Chlorocebus sabaeus HNRNPUL2, Heterogeneous nuclear ribonucleoprotein U-like protein 2

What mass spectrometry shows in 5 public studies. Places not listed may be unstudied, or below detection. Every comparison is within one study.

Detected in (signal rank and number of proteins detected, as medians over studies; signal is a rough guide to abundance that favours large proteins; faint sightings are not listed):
Vero E6 cells  no. 200 of 5100 (2 studies, 150 to 260)
Vero E6 cells (Chlorocebus sabaeus with Severe acute respiratory syndrome coronavirus 2)  no. 270 of 4300 (4 studies, 130 to 650)
COS-7 cells  no. 500 of 7900 (1 study)